== Cilia- and flagella-associated protein 251 (C4B63_11g84), Trypanosoma cruzi ==

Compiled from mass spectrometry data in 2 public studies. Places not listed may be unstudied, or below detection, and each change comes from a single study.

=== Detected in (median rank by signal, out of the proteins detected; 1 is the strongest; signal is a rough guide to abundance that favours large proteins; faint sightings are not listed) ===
  cultured cells  #1800 of 3200 (1 study)
  trypomastigotes  #1600 of 2300 (1 study)
  cultured cells (Trypanosoma cruzi with Rattus norvegicus)  #1900 of 3100 (1 study)

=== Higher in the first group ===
  metacyclic trypomastigotes vs epimastigotes [Trypanosoma cruzi Sylvio X10 metacyclic trypomastigotes purified from culture vs Trypanosoma cruzi Sylvio X10 epimastigotes from axenic culture]: 1.7× (n=4)
  cell-derived trypomastigotes vs epimastigotes [Trypanosoma cruzi Sylvio X10 cell culture-derived trypomastigotes from infected H9-C2 cardiomyocyte cultures vs Trypanosoma cruzi Sylvio X10 epimastigotes from axenic culture]: 1.5× (n=4)